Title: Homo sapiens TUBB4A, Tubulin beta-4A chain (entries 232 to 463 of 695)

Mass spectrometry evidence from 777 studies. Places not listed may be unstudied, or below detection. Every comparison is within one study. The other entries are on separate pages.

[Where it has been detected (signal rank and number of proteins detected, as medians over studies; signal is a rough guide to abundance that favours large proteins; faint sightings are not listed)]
H1975 cells	rank 990 of 3000 (1 study)
neural retina	rank 520 of 810 (1 study)
DKFZ-BT40 cells	rank 1400 of 5600 (1 study)
GAMG cells	rank 1500 of 7000 (2 studies, 1300 to 1700)
HAP1 cells	rank 1500 of 7000 (10 studies, middle half 170 to 3200)
induced pluripotent stem cells	rank 1600 of 7400 (12 studies, middle half 980 to 2400)
Huh7 cells	rank 1600 of 7200 (7 studies, 1200 to 3300)
HepG2 cells	rank 1500 of 6400 (10 studies, middle half 160 to 2900)
A549-ACE2 cells	rank 1400 of 5400 (2 studies, 630 to 2200)
paraganglioma	rank 1100 of 3500 (1 study)
neural stem cells	rank 1700 of 8400 (2 studies, 91 to 3400)
differentiated SH-SY5Y cells	rank 690 of 1300 (1 study)
skin-derived mast cells	rank 1200 of 4100 (1 study)
A549-ACE2 cells (Homo sapiens with Severe acute respiratory syndrome coronavirus 2)	rank 1400 of 5400 (2 studies, 740 to 2100)
PANC-1 cells	rank 880 of 2100 (5 studies, 17 to 1500)
SET-2 cells	rank 1500 of 5900 (1 study)
A375 cells	rank 1500 of 5900 (8 studies, middle half 900 to 3100)
OCI-AML5 cells	rank 1500 of 5900 (1 study)
iPSC-derived neuronal cells	rank 1700 of 7600 (1 study)
LN-18 cells	rank 940 of 2300 (1 study)
PNT1A cells	rank 1400 of 5300 (1 study)
SNU-423 cells	rank 1600 of 6600 (1 study)
NLF cells	rank 1200 of 3600 (1 study)
pancreatic duct-like organoids	rank 1400 of 5200 (2 studies, 350 to 2500)
C-28/I2 cells	rank 1300 of 3800 (1 study)
skull	rank 1500 of 5100 (1 study)
K562 cells	rank 1600 of 5800 (13 studies, middle half 300 to 2800)
thoracic aorta	rank 1700 of 6800 (1 study)
COR-L24 cells	rank 1900 of 8500 (1 study)
epiretinal membrane	rank 700 of 1200 (1 study)
vertebra bone marrow	rank 1600 of 5400 (1 study)
dental pulp stem cells	rank 1400 of 4400 (1 study)
Expi293F cells	rank 1200 of 3400 (1 study)
sperm	rank 1100 of 2600 (3 studies, 21 to 5000)
NCI-H1975 cells	rank 1200 of 3000 (1 study)
colon	rank 1400 of 4400 (4 studies, 120 to 4400)
coronary artery smooth muscle cells	rank 1300 of 3800 (1 study)
H1944 cells	rank 1100 of 2700 (1 study)
WM239A cells	rank 1800 of 7200 (1 study)
brainstem organoids	rank 1200 of 3000 (1 study)
intestine	rank 1100 of 2600 (1 study)
temporal artery	rank 1400 of 4200 (1 study)
vertebra	rank 1700 of 5700 (1 study)
2102Ep cells	rank 1300 of 3200 (1 study)
HCT-15 cells	rank 1700 of 5900 (2 studies, 140 to 3300)
CD34+ hematopoietic stem/progenitor cells	rank 1900 of 7000 (1 study)
cancer-associated fibroblasts	rank 1900 of 6700 (2 studies, 850 to 2900)
H4 neuroglioma cells	rank 1400 of 3500 (1 study)
HCT116 cells	rank 1700 of 5300 (31 studies, middle half 1000 to 2700)
OECM-1 cells	rank 1900 of 6700 (1 study)
heart left ventricle	rank 1200 of 2500 (3 studies, 1100 to 3800)
Jurkat cells	rank 1800 of 5900 (12 studies, middle half 1000 to 2300)
pelvis	rank 1700 of 5400 (1 study)
hepatocyte-like cells	rank 1300 of 3300 (1 study)
NT2-D1 cells	rank 1600 of 4800 (1 study)
T47D cells	rank 1400 of 3400 (2 studies, 760 to 2000)
TT cells	rank 2100 of 8100 (1 study)
NBL-S cells	rank 1500 of 3900 (1 study)
HEL92.1.7 cells	rank 1800 of 5800 (1 study)
LS1034 cells	rank 2100 of 7900 (1 study)
A549 cells	rank 2000 of 6700 (20 studies, middle half 980 to 2600)
Huh7 cells (Homo sapiens with Dengue virus)	rank 1000 of 1800 (1 study)
Caco-2 cells	rank 1700 of 4800 (4 studies, 44 to 4800)
786-O cells	rank 1100 of 2200 (1 study)
glomeruli	rank 980 of 1600 (1 study)
SK-OV-3 cells	rank 1600 of 4400 (2 studies, 1600 to 1700)
Hep3B2.1-7 cells	rank 2000 of 6600 (1 study)
microglia	rank 2100 of 7200 (1 study)
A549 cells (Homo sapiens with Influenza A virus)	rank 1900 of 5600 (3 studies, 150 to 2200)
Huh7 cells (Homo sapiens with Poliovirus)	rank 1100 of 1800 (1 study)
occipital artery	rank 1600 of 4200 (1 study)
organotypic epidermis	rank 2100 of 6700 (1 study)
intestinal epithelial cell monolayers	rank 1900 of 5500 (1 study)
pluripotent stem cells	rank 1900 of 5600 (1 study)
kidney organoids	rank 1600 of 3800 (2 studies, 1100 to 2100)
pelvis bone marrow	rank 1900 of 5500 (1 study)
ocular surface	rank 1000 of 1600 (1 study)
teratoma	rank 1500 of 3400 (1 study)
neural stem cell spheroids	rank 1300 of 2600 (1 study)
HCC1937 cells	rank 1700 of 4100 (1 study)
WM-266-4 cells	rank 1300 of 2500 (1 study)
meningioma	rank 1200 of 2100 (1 study)
SKOV3-IP1 cells	rank 2100 of 6300 (1 study)
iPSC-derived neural cells	rank 2400 of 8300 (1 study)
22Rv1 cells	rank 1900 of 5100 (4 studies, 1200 to 3300)
NCI-H2030 cells	rank 2000 of 5600 (2 studies, 1200 to 2900)
QBI-293 cells	rank 2300 of 7000 (1 study)
SUIT-2 cells	rank 1200 of 2100 (1 study)
HaCaT cells	rank 1500 of 3000 (2 studies, 580 to 2400)
OCI-AML3 cells	rank 1900 of 5100 (2 studies, 810 to 3100)
Tig120 fibroblasts	rank 1600 of 3500 (1 study)
UT-7 cells	rank 2100 of 5900 (1 study)
Huh7 cells (Homo sapiens with Zika virus)	rank 1200 of 1800 (1 study)
ChiPS4 cells	rank 1700 of 3900 (1 study)
HEK293 cells	rank 2200 of 6100 (33 studies, middle half 1200 to 3600)
MOLM-13 cells	rank 2200 of 5800 (1 study)
BJ-5ta cells	rank 2400 of 6400 (1 study)
SW480 cells	rank 2500 of 7200 (4 studies, 1600 to 3600)
colon submucosa/wall	rank 1700 of 3000 (1 study)
A549 cells (Homo sapiens with Severe acute respiratory syndrome coronavirus 2)	rank 1900 of 4100 (2 studies, 900 to 3000)
H9 embryonic stem cells	rank 2000 of 4600 (1 study)
pancreas	rank 2000 of 4200 (2 studies, 1400 to 2600)
epidermal keratinocytes	rank 1800 of 3400 (2 studies, 1300 to 2200)
neuroepithelial stem cells	rank 1800 of 3200 (1 study)
HSB-2 cells	rank 1800 of 3300 (1 study)
MV4-11 cells	rank 2400 of 6000 (3 studies, 980 to 4900)
blood platelets	rank 2000 of 4100 (1 study)
OCI-AML2 cells	rank 2400 of 6100 (1 study)
muscle-tendon tissue	rank 1700 of 3000 (1 study)
iPSC-derived macrophages	rank 2300 of 5300 (3 studies, 1000 to 4800)
KBM-7 cells	rank 2800 of 7500 (1 study)
LNCaP cells	rank 2500 of 6300 (5 studies, 1100 to 2900)
Ewing sarcoma cells	rank 2700 of 7300 (1 study)
low-grade serous ovarian carcinoma cell lines	rank 2400 of 5500 (1 study)
NALM-6 cells	rank 2900 of 8100 (1 study)
skeletal muscle myotubes	rank 1800 of 3300 (1 study)
cancer cell lines	rank 2600 of 6600 (1 study)
KYSE-270 cells	rank 2900 of 8300 (1 study)
nasal mucosa	rank 2000 of 4000 (1 study)
HPAF-II cells	rank 1700 of 2700 (1 study)
melanoma tumor	rank 1700 of 2700 (1 study)
dermal fibroblasts	rank 2800 of 7500 (2 studies, 2400 to 3200)
A549 cells (Homo sapiens with Human adenovirus C serotype 5)	rank 2400 of 5600 (1 study)
SK-N-BE(2) cells	rank 2700 of 6600 (2 studies, 2600 to 2800)
neuroblastoma cells	rank 2000 of 3800 (1 study)
SK-MEL-2 cells	rank 2700 of 6600 (1 study)
colon mucosa	rank 2100 of 4000 (2 studies, 890 to 3300)
liver	rank 2300 of 4900 (9 studies, middle half 160 to 3900)
valve interstitial cells	rank 2900 of 7600 (1 study)
NB4 cells	rank 2600 of 6000 (1 study)
kidney	rank 1800 of 3000 (5 studies, 25 to 2700)
skull bone marrow	rank 2200 of 4300 (1 study)
MEL202 R625G-DEG cells	rank 3000 of 7900 (1 study)
ovarian tumor	rank 2800 of 6800 (2 studies, 2700 to 2900)
SW1710 cells	rank 1700 of 2500 (1 study)
D283 Med cells	rank 3400 of 9600 (1 study)
renal proximal tubular epithelial cells	rank 2800 of 6400 (1 study)
A549 cells (Homo sapiens with Influenza B virus)	rank 2500 of 5300 (1 study)
hCMEC/D3 cells	rank 2000 of 3200 (1 study)
cultured cancer cells	rank 3200 of 8300 (1 study)
U937 cells	rank 2600 of 5400 (2 studies, 2200 to 2900)
UM-UC-3 cells	rank 2000 of 3100 (1 study)
LX-2 cells	rank 3000 of 7300 (2 studies, 1700 to 4300)
brain microvascular endothelial cells	rank 2500 of 4900 (3 studies, 10 to 3200)
bone marrow stromal stem cells	rank 2100 of 3700 (1 study)
patient-derived glioblastoma cells	rank 2300 of 4100 (1 study)
LM2 cells	rank 3100 of 7400 (1 study)
HFF cells infected with parasites (Toxoplasma gondii with Homo sapiens)	rank 2300 of 4000 (1 study)
SK-N-SH cells (Homo sapiens with Severe acute respiratory syndrome coronavirus 2)	rank 2400 of 4600 (1 study)
kidney tubules	rank 2500 of 5000 (1 study)
SK-N-BE(2) cells (Homo sapiens with Human alphaherpesvirus 3)	rank 2700 of 5600 (1 study)
BeWo b30 cells	rank 2300 of 4000 (1 study)
renal proximal tubular epithelial cells (Homo sapiens with BK polyomavirus)	rank 2900 of 6400 (1 study)
iPSC-derived astrocytes (Homo sapiens with JC polyomavirus)	rank 3200 of 7600 (1 study)
lentoid bodies	rank 3400 of 8700 (1 study)
ME-1 cells	rank 2800 of 5800 (1 study)
SKM-1 cells	rank 2900 of 6000 (1 study)
A1847 cells	rank 2400 of 4400 (1 study)
RS4;11 cells	rank 2800 of 5800 (1 study)
Calu-3 cells (Homo sapiens with Severe acute respiratory syndrome coronavirus 2)	rank 3200 of 7400 (3 studies, 33 to 3400)
K029A cells	rank 3000 of 6600 (1 study)
foreskin fibroblasts	rank 2700 of 5100 (2 studies, 1200 to 4100)
H441 cells	rank 3300 of 7700 (2 studies, 2400 to 4200)
peripheral blood leukemia cells	rank 2800 of 5600 (1 study)
tumor-associated macrophages	rank 2600 of 4700 (2 studies, 1000 to 4100)
pancreatic islets	rank 2600 of 4700 (1 study)
BEAS-2B cells	rank 2700 of 5100 (2 studies, 950 to 4500)
chronic lymphocytic leukemia cells	rank 2100 of 3000 (1 study)
jejunal mucosa	rank 3100 of 6400 (1 study)
exocrine pancreas parenchyma	rank 2900 of 5900 (1 study)
Mono-Mac-6 cells	rank 3000 of 6000 (1 study)
Huh7 cells (Homo sapiens with MERS coronavirus)	rank 3200 of 6900 (1 study)
Huh7 cells (Homo sapiens with SARS coronavirus)	rank 3100 of 6500 (1 study)
right atrium	rank 2800 of 5200 (2 studies, 2200 to 3500)
HK-2 cells (Homo sapiens with Severe acute respiratory syndrome coronavirus 2)	rank 2600 of 4300 (1 study)
AsPC-1 cells	rank 2500 of 4000 (1 study)
KMS-34 cells	rank 2700 of 4700 (1 study)
RKO cells	rank 3400 of 7300 (1 study)
A673 cells	rank 3100 of 5900 (2 studies, 2200 to 3900)
Huh7 cells (Homo sapiens with Severe acute respiratory syndrome coronavirus 2)	rank 2600 of 4200 (1 study)
lung	rank 2300 of 3400 (5 studies, 90 to 7300)
stem cell-derived cerebral organoids	rank 3000 of 5600 (1 study)
451Lu cells	rank 2600 of 4000 (1 study)
T-REx-293 cells	rank 3000 of 5200 (1 study)
pancreatic stroma	rank 3000 of 5300 (1 study)
SK-N-BE(2)-C cells	rank 2900 of 4700 (1 study)
exocrine pancreas	rank 3500 of 6700 (1 study)
1321N1 cells	rank 4400 of 11000 (1 study)
EOL-1 cells	rank 3300 of 5900 (1 study)
lung tumor	rank 3000 of 5000 (2 studies, 1600 to 4500)
ARPE-19 cells	rank 3900 of 8300 (1 study)
bladder cancer cell lines	rank 3000 of 4900 (1 study)
KM12 cells	rank 3500 of 6700 (1 study)
jejunal enteroids	rank 3600 of 6700 (1 study)
GSC456 glioblastoma stem cells	rank 3600 of 7000 (1 study)
Caco-2 cells (Homo sapiens with Severe acute respiratory syndrome coronavirus 2)	rank 3100 of 4900 (1 study)
MOLT-4 cells	rank 3500 of 6100 (1 study)
SD-1 cells	rank 3400 of 5700 (1 study)
lymphoma cell lines	rank 4300 of 9100 (1 study)
LGG275 astrocytoma cells	rank 3300 of 5300 (1 study)
pancreatic neuroendocrine neoplasm	rank 3800 of 7000 (1 study)
embryoid bodies	rank 4500 of 9500 (1 study)
trophoblast stem cells	rank 3000 of 4400 (1 study)
oral squamous cell carcinoma	rank 3200 of 4600 (1 study)
MDA-MB-468 cells	rank 3800 of 6700 (1 study)
peripheral blood mononuclear cells	rank 3800 of 6600 (1 study)
prostate cancer cells	rank 4300 of 8400 (2 studies, 2400 to 6200)
kidney cortex	rank 3800 of 6200 (1 study)
gastric cancer cell lines	rank 4200 of 7500 (1 study)
A549 cells (Homo sapiens with Simian adenovirus Y25 with Severe acute respiratory syndrome coronavirus 2)	rank 3900 of 6400 (1 study)
enteroids	rank 3900 of 6300 (1 study)
kidney tubular epithelial cells	rank 4700 of 9200 (1 study)
CD8+ CAR-T cells	rank 3900 of 6400 (1 study)
proximal tubular epithelial cells	rank 3900 of 6400 (1 study)
naive T cells	rank 3700 of 5400 (1 study)
LP-1 cells	rank 4500 of 8100 (1 study)
embryonic stem cells	rank 4600 of 8100 (2 studies, 4200 to 4900)
ovarian clear cell carcinoma cells	rank 4000 of 6100 (1 study)
mobilized peripheral blood CD34+ cells	rank 4700 of 8300 (1 study)
cultured breast cell line	rank 4500 of 6900 (1 study)
SW620 cells	rank 4900 of 7900 (1 study)
kidney tubulointerstitium	rank 4600 of 6800 (1 study)
SU.86.86 cells	rank 4900 of 7900 (1 study)
A549-hACE2 cells	rank 4700 of 6700 (1 study)
metastatic pancreatic ductal adenocarcinoma tumor	rank 4800 of 7000 (1 study)
IMR-90 cells	rank 5100 of 7500 (1 study)

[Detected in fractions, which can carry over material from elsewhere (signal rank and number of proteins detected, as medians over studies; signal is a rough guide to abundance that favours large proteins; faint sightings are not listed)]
brain, extracellular matrix	rank 3 of 1200 (1 study)
brain, sarkosyl-insoluble fraction	rank 6 of 2500 (1 study)
frontal cortex, extracellular matrix	rank 4 of 900 (1 study)
hippocampus, extracellular vesicles	rank 6 of 870 (1 study)
caudate nucleus, extracellular vesicles	rank 6 of 840 (1 study)
brain white matter, myelin	rank 15 of 4600 (1 study)